aceK Isocitrate dehydrogenase kinase/phosphatase, Pseudomonas putida

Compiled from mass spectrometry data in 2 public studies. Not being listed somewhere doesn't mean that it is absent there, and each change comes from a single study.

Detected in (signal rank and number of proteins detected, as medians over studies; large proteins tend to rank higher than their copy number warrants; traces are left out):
- cultured cells	rank 1600 of 3700 (1 study)

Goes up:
- 24 h vs 8 h in deepwell plates — Pseudomonas putida KT2440 engineered strain 2595 — 2.5-fold (n=3)
- 48 h vs 8 h in deepwell plates — Pseudomonas putida KT2440 engineered strain 2595 — 3.8-fold (n=3)